**lap1, Leucine aminopeptidase 1 in Neurospora crassa**

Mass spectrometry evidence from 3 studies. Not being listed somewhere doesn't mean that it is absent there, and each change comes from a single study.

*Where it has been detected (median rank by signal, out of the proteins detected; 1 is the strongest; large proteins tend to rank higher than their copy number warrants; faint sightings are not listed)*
  mycelium — no. 430 of 3600 (1 study)
  cultured cells — no. 900 of 3200 (2 studies, 830 to 980)
  conidia — no. 1500 of 3600 (1 study)